**Tc00.1047053506475.130 Uncharacterized protein in Trypanosoma cruzi [Q4DS37]**

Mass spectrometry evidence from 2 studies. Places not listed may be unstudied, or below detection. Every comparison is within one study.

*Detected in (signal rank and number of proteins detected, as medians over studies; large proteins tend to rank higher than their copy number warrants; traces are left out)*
- amastigotes [no. 1800 of 4700 (1 study)]
- cultured cells (Trypanosoma cruzi with Rattus norvegicus) [no. 1500 of 3100 (1 study)]
- cultured cells [no. 1800 of 3200 (1 study)]
- epimastigotes [no. 3100 of 7500 (1 study)]

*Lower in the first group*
- metacyclic trypomastigotes vs epimastigotes [Trypanosoma cruzi Sylvio X10 metacyclic trypomastigotes purified from culture vs Trypanosoma cruzi Sylvio X10 epimastigotes from axenic culture]: 2.1× (n=4)